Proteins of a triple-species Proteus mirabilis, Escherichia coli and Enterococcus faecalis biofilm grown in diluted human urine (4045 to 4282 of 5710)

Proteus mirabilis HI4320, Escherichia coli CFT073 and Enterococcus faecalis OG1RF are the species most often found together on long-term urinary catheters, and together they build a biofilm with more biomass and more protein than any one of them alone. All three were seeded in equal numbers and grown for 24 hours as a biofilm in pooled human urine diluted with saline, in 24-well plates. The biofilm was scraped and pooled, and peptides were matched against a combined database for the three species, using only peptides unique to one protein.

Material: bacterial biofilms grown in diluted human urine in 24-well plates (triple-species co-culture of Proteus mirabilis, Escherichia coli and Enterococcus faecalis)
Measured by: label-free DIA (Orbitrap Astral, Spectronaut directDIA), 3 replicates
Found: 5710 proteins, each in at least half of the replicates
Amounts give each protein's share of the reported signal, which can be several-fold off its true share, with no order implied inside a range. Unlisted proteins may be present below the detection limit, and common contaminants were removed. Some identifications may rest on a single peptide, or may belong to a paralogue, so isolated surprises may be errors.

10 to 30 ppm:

| Id | Description | Matched species |
| --- | --- | --- |
| chbG | Chitooligosaccharide deacetylase | Proteus mirabilis |
| clsB | Cardiolipin synthase B | Escherichia coli |
| dmsD | Tat proofreading chaperone DmsD | Escherichia coli |
| dnaB | Replicative DNA helicase DnaB | Escherichia coli |
| fadJ | Fatty acid oxidation complex subunit alpha | Escherichia coli |
| glnD | Bifunctional uridylyltransferase/uridylyl-removing enzyme | Escherichia coli |
| gntT | High-affinity gluconate transporter | Escherichia coli |
| kdpA | Potassium-transporting ATPase potassium-binding subunit | Escherichia coli |
| mdtK | Multidrug resistance protein MdtK | Proteus mirabilis |
| msrA | Peptide methionine sulfoxide reductase MsrA | Escherichia coli |
| mutL | DNA mismatch repair protein MutL | Escherichia coli |
| nagK | N-acetyl-D-glucosamine kinase | Escherichia coli |
| nanA2 | N-acetylneuraminate lyase 2 | Escherichia coli |
| nanT1 | Sialic acid transporter NanT 1 | Escherichia coli |
| nuoB | NADH-quinone oxidoreductase subunit B | Proteus mirabilis |
| phoQ | Sensor protein PhoQ | Escherichia coli |
| pmfC | Outer membrane usher protein PmfC | Proteus mirabilis |
| priB | Replication restart protein PriB | Proteus mirabilis |
| purD | Phosphoribosylamine--glycine ligase | Escherichia coli |
| rpmF | Large ribosomal subunit protein bL32 | Proteus mirabilis |
| rsd | Regulator of sigma D | Escherichia coli |
| rsmB | Ribosomal RNA small subunit methyltransferase B | Escherichia coli |
| thrB | Homoserine kinase | Escherichia coli |
| trmA | tRNA/tmRNA (uracil-C(5))-methyltransferase | Proteus mirabilis |
| WP_000020941.1 | glutamate/aspartate ABC transporter permease GltJ |  |
| WP_000023081.1 | type I pantothenate kinase |  |
| WP_000053086.1 | ABC transporter ATP-binding protein |  |
| WP_000060963.1 |  |  |
| WP_000067755.1 | replication-associated recombination protein RarA |  |
| WP_000068677.1 | trp operon repressor |  |
| WP_000075744.1 | cell division protein FtsQ |  |
| WP_000085248.1 | YnjH family protein |  |
| WP_000104210.1 | transcriptional regulator TdcA |  |
| WP_000106474.1 | DUF2594 family protein YecF |  |
| WP_000126698.1 | single-stranded DNA-binding protein |  |
| WP_000137653.1 | uroporphyrinogen decarboxylase |  |
| WP_000149635.1 | branched-chain amino acid transporter carrier protein BrnQ |  |
| WP_000153137.1 |  |  |
| WP_000157734.1 | hypothetical protein |  |
| WP_000173466.1 | formate-dependent phosphoribosylglycinamide formyltransferase |  |
| WP_000183964.1 | methionine-oxo-acid transaminase |  |
| WP_000190855.1 | SpoVR family protein |  |
| WP_000196937.1 | PTS glucitol/sorbitol transporter subunit IIB |  |
| WP_000209058.1 | N-acetylmannosamine kinase |  |
| WP_000209797.1 | carboxymuconolactone decarboxylase family protein |  |
| WP_000217950.1 | transcription modulator YdgT |  |
| WP_000254636.1 | biofilm peroxide resistance protein BsmA |  |
| WP_000254701.1 | protein-L-isoaspartate O-methyltransferase |  |
| WP_000337350.1 | colibactin biosynthesis dehydrogenase ClbF |  |
| WP_000337665.1 | hydrogenase nickel incorporation protein HypB |  |
| WP_000347717.1 | DNA recombination protein RmuC |  |
| WP_000360948.1 | MmcQ/YjbR family DNA-binding protein |  |
| WP_000367158.1 | Fe-S cluster assembly scaffold SufA |  |
| WP_000378442.1 | multidrug efflux transporter EmrAB transcriptional repressor EmrR |  |
| WP_000402206.1 | Na+/H+ antiporter |  |
| WP_000439210.1 | NAD(P)/FAD-dependent oxidoreductase |  |
| WP_000459361.1 | bifunctional maltose regulon transcriptional repressor/cystathionine beta-lyase MalY |  |
| WP_000469706.1 | molecular chaperone |  |
| WP_000494484.1 | D-xylose utilization transcriptional activator XylR |  |
| WP_000528376.1 | cytochrome c-type protein NapC |  |
| WP_000548347.1 | bifunctional threonine ammonia-lyase/L-serine ammonia-lyase TdcB |  |
| WP_000580316.1 | spermidine/putrescine ABC transporter permease PotC |  |
| WP_000597705.1 | DUF3261 domain-containing protein |  |
| WP_000620540.1 | DNA polymerase III subunit delta |  |
| WP_000646078.1 | transcriptional repressor LexA |  |
| WP_000679819.1 | esterase |  |
| WP_000699223.1 | ADP-heptose--LPS heptosyltransferase RfaF |  |
| WP_000738586.1 | amino acid ABC transporter substrate-binding protein |  |
| WP_000773282.1 | esterase |  |
| WP_000778808.1 | aspartate 1-decarboxylase autocleavage activator PanM |  |
| WP_000799889.1 | lipoprotein |  |
| WP_000802080.1 | lipoprotein NlpI |  |
| WP_000802518.1 | rod shape-determining protein MreC |  |
| WP_000804368.1 | PhzF family isomerase |  |
| WP_000809051.1 | RNA polymerase factor sigma-54 |  |
| WP_000846704.1 | hypothetical protein |  |
| WP_000847882.1 | UPF0149 family protein YecA |  |
| WP_000850287.1 | dimethylsulfoxide reductase subunit A |  |
| WP_000855032.1 |  |  |
| WP_000873880.1 | deoxyribonuclease IV |  |
| WP_000876055.1 | two-component system sensor histidine kinase RcsC |  |
| WP_000876285.1 | lipopolysaccharide assembly protein LapA |  |
| WP_000890295.1 | glycyl radical diol dehydratase GrpM |  |
| WP_000891564.1 | lipid IV(A) 3-deoxy-D-manno-octulosonic acid transferase |  |
| WP_000899022.1 | bifunctional acyl-ACP--phospholipid O-acyltransferase/long-chain-fatty-acid--ACP ligase |  |
| WP_000911112.1 | oligopeptide ABC transporter permease OppB |  |
| WP_000920791.1 | electron transport complex subunit RsxG |  |
| WP_000928839.1 | threonine export protein RhtC |  |
| WP_000942350.1 | 2,3-diphosphoglycerate-dependent phosphoglycerate mutase GpmB |  |
| WP_000946903.1 | exodeoxyribonuclease V subunit gamma |  |
| WP_000954225.1 | 23S rRNA (adenine(2030)-N(6))-methyltransferase |  |
| WP_000968127.1 | iron/manganese ABC transporter permease subunit SitD |  |
| WP_000975445.1 | S/F1C fimbrial biogenesis chaperone SfaE/FocC |  |
| WP_000982162.1 | amino acid permease |  |
| WP_001046333.1 | reactive chlorine resistance oxidoreductase RclA |  |
| WP_001059947.1 | hydrogenase maturation carbamoyl dehydratase HypE |  |
| WP_001072749.1 |  |  |
| WP_001086546.1 | bifunctional 23S rRNA (guanine(2069)-N(7))-methyltransferase RlmK/23S rRNA (guanine(2445)-N(2))-methyltransferase RlmL |  |
| WP_001098726.1 | thioredoxin TrxC |  |
| WP_001102123.1 | (Fe-S)-binding protein |  |
| WP_001120270.1 | helix-hairpin-helix domain-containing protein |  |
| WP_001145827.1 | 50S ribosomal protein L11 methyltransferase |  |
| WP_001153615.1 | protein SlyX |  |
| WP_001168045.1 | 3-deoxy-7-phosphoheptulonate synthase AroF |  |
| WP_001191383.1 | isochorismate synthase MenF |  |
| WP_001212613.1 |  |  |
| WP_001221940.1 | HyaD/HybD family hydrogenase maturation endopeptidase |  |
| WP_001260849.1 | serine protease |  |
| WP_001262723.1 | uracil-DNA glycosylase |  |
| WP_001270237.1 | 6-hydroxyaminopurine reductase |  |
| WP_001276008.1 | cell division protein ZapA |  |
| WP_001280357.1 | tRNA (adenosine(37)-N6)-dimethylallyltransferase MiaA |  |
| WP_001282781.1 |  |  |
| WP_001283421.1 | excinuclease ABC subunit UvrC |  |
| WP_001286206.1 | gamma carbonic anhydrase family protein |  |
| WP_001295627.1 | zinc transporter ZupT |  |
| WP_001295681.1 | LPS export ABC transporter permease LptG |  |
| WP_001295857.1 | ribonuclease I |  |
| WP_001295958.1 | kdo(2)-lipid IV(A) lauroyltransferase |  |
| WP_001296125.1 | methylglyoxal reductase YeaE |  |
| WP_001298323.1 | DUF1090 family protein YqjC |  |
| WP_001298422.1 | sigma E protease regulator RseP |  |
| WP_001298583.1 | substrate-binding domain-containing protein |  |
| WP_001304394.1 | 50S ribosomal protein L7/L12-serine acetyltransferase |  |
| WP_001304891.1 | 2-oxoglutaramate amidase |  |
| WP_001305033.1 | TonB-dependent vitamin B12 receptor BtuB |  |
| WP_001305177.1 | mannitol dehydrogenase family protein |  |
| WP_001314258.1 | ECA polysaccharide chain length modulation protein |  |
| WP_001327299.1 | cysteine desulfurase CsdA |  |
| WP_001327414.1 | nucleoside permease NupG |  |
| WP_001327806.1 | lipid-binding membrane homeostasis protein YebT |  |
| WP_001339518.1 |  |  |
| WP_001443153.1 | cephalosporin-hydrolyzing class C beta-lactamase EC-5 |  |
| WP_001529515.1 | glutamate racemase |  |
| WP_002355144.1 | carbohydrate ABC transporter permease |  |
| WP_002356034.1 | DUF308 domain-containing protein |  |
| WP_002356753.1 | DNA-directed RNA polymerase subunit alpha C-terminal domain-containing protein |  |
| WP_002356920.1 | lipopolysaccharide biosynthesis protein |  |
| WP_002357573.1 | hypothetical protein |  |
| WP_002357803.1 | TetR/AcrR family transcriptional regulator |  |
| WP_002359936.1 | hypothetical protein |  |
| WP_002360016.1 | prenyltransferase |  |
| WP_002360454.1 | sugar ABC transporter permease |  |
| WP_002360492.1 | hypothetical protein |  |
| WP_002361269.1 | WxL domain-containing protein |  |
| WP_002365054.1 | M55 family metallopeptidase |  |
| WP_002365293.1 | hypothetical protein |  |
| WP_002365311.1 | helix-turn-helix domain-containing protein |  |
| WP_002369470.1 | cyclic pyranopterin monophosphate synthase MoaC |  |
| WP_002384763.1 | AAA family ATPase |  |
| WP_002396518.1 | YfhO family protein |  |
| WP_002413887.1 |  |  |
| WP_002414035.1 |  |  |
| WP_004242957.1 | multidrug transporter subunit MdtN |  |
| WP_004242966.1 | DUF3811 domain-containing protein |  |
| WP_004243168.1 | hypothetical protein |  |
| WP_004243204.1 | hypothetical protein |  |
| WP_004243253.1 | YchJ family protein |  |
| WP_004243293.1 | DMT family transporter |  |
| WP_004243314.1 | sugar-binding transcriptional regulator |  |
| WP_004243459.1 | PhoP/PhoQ regulator MgrB |  |
| WP_004243467.1 | DNA polymerase III subunit theta |  |
| WP_004243480.1 | D-serine/D-alanine/glycine transporter |  |
| WP_004243609.1 | DMSO/selenate family reductase complex B subunit |  |
| WP_004243685.1 | NADH-quinone oxidoreductase subunit M |  |
| WP_004243748.1 | YfcL family protein |  |
| WP_004244184.1 | cytochrome b |  |
| WP_004244191.1 | sulfatase-like hydrolase/transferase |  |
| WP_004244207.1 | PTS system mannose/fructose/sorbose family transporter subunit IID |  |
| WP_004244246.1 | 1-phosphofructokinase |  |
| WP_004244325.1 | fimbria/pilus periplasmic chaperone |  |
| WP_004244368.1 | endonuclease/exonuclease/phosphatase family protein |  |
| WP_004244560.1 | translation initiation factor IF-1 |  |
| WP_004244574.1 | BPSS1780 family membrane protein |  |
| WP_004245074.1 | HHA domain-containing protein |  |
| WP_004245149.1 | ferredoxin-like protein |  |
| WP_004245181.1 | HyaD/HybD family hydrogenase maturation endopeptidase |  |
| WP_004245459.1 | lipid-A-disaccharide synthase |  |
| WP_004245653.1 | DNA polymerase III subunit psi |  |
| WP_004246114.1 | transcription/translation regulatory transformer protein RfaH |  |
| WP_004246507.1 | chromosomal replication initiator protein DnaA |  |
| WP_004246580.1 | putative 2-aminoethylphosphonate ABC transporter substrate-binding protein |  |
| WP_004246711.1 | iron chelate uptake ABC transporter family permease subunit |  |
| WP_004247102.1 | flagellar biogenesis regulator UmoD |  |
| WP_004247825.1 | DNA polymerase III subunit delta' |  |
| WP_004247909.1 | helix-turn-helix domain-containing protein |  |
| WP_004247956.1 | fimbrial protein |  |
| WP_004247995.1 | acyl-CoA thioester hydrolase/BAAT C-terminal domain-containing protein |  |
| WP_004248675.1 | PapC/FimD family outer membrane usher protein |  |
| WP_004249182.1 | BMC domain-containing protein |  |
| WP_004249653.1 | EamA family transporter RarD |  |
| WP_004249657.1 | DUF484 domain-containing protein |  |
| WP_004249666.1 | dTDP-4-amino-4,6-dideoxy-D-galactose acyltransferase |  |
| WP_004250941.1 | fimbrial protein |  |
| WP_004251015.1 | putrescine export ABC transporter permease SapB |  |
| WP_004251411.1 | spore coat protein U domain-containing protein |  |
| WP_004253075.1 | hypothetical protein |  |
| WP_012367438.1 |  |  |
| WP_012367451.1 | exonuclease subunit SbcD |  |
| WP_012367462.1 |  |  |
| WP_012367472.1 |  |  |
| WP_012367522.1 | NAD/NADP-dependent octopine/nopaline dehydrogenase family protein |  |
| WP_012367590.1 |  |  |
| WP_012367648.1 |  |  |
| WP_012367739.1 |  |  |
| WP_012367748.1 | anti-virulence regulator CigR family protein |  |
| WP_012367905.1 |  |  |
| WP_012367968.1 |  |  |
| WP_012367996.1 | isoprenylcysteine carboxylmethyltransferase family protein |  |
| WP_012368018.1 |  |  |
| WP_012368070.1 | tetrathionate respiration response regulator TtrR |  |
| WP_012368089.1 | DUF3383 domain-containing protein |  |
| WP_012368104.1 | SLC13 family permease |  |
| WP_012368251.1 | NADH oxidoreductase |  |
| WP_012368274.1 |  |  |
| WP_012368280.1 | type II CAAX endopeptidase family protein |  |
| WP_012368281.1 | acyl-CoA synthetase FdrA |  |
| WP_012368524.1 | DNA-3-methyladenine glycosylase I |  |
| WP_012368535.1 | type II toxin-antitoxin system VapB family antitoxin |  |
| WP_012368601.1 | phosphoethanolamine transferase |  |
| WP_012368624.1 |  |  |
| WP_012368641.1 |  |  |
| WP_012368644.1 |  |  |
| WP_012368659.1 | lipopolysaccharide heptosyltransferase RfaC |  |
| WP_012368676.1 | DUF1454 family protein |  |
| WP_012368703.1 |  |  |
| WP_012368795.1 | IMPACT family protein |  |
| WP_012368835.1 | calcium/sodium antiporter |  |
| WP_012368888.1 | DUF6685 family protein |  |
| WP_024182233.1 |  |  |
| WP_025188678.1 |  |  |
| WP_032140966.1 | putrescine aminotransferase |  |
| WP_036919636.1 | MFS transporter |  |
| WP_050955858.1 | hypothetical protein |  |
| WP_170827695.1 | 23S rRNA (guanosine(2251)-2'-O)-methyltransferase RlmB |  |
| xerD | Tyrosine recombinase XerD | Proteus mirabilis |
| yacG | DNA gyrase inhibitor YacG | Escherichia coli |
| yheS | Probable ATP-binding protein YheS | Escherichia coli |